== b2ml (Beta-2-microglobulin) in Danio rerio [E7F1G6] ==

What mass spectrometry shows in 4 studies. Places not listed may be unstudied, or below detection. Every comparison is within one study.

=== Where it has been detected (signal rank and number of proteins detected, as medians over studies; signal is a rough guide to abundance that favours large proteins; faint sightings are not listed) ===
• eye  rank 1700 of 2700 (1 study)
• sperm  rank 2600 of 4700 (1 study)
• larval trunk  rank 3900 of 5700 (1 study)
• PAC2 cells  rank 4300 of 6400 (1 study)

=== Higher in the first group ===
• day 14 (stationary phase) vs day 8 (exponential phase) [zebrafish PAC2 embryonic cell line cultured cells]: 2.3x (n=4)
• day 28 (late stationary phase) vs day 4 (early exponential phase) [zebrafish PAC2 embryonic cell line cultured cells]: 1.6x (n=3)